## Candida albicans PRO3 (Pyrroline-5-carboxylate reductase)

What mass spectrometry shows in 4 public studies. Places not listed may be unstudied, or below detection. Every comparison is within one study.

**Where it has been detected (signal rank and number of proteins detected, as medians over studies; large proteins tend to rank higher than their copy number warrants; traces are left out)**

- cultured cells | rank 1200 of 3600 (3 studies, 420 to 1300)
- bone marrow-derived macrophages (Mus musculus with Candida albicans) | rank 3500 of 9300 (1 study)

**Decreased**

- Candida albicans SC5314 cells | Lee medium vs YNB minimal medium | 2.5x (n=4)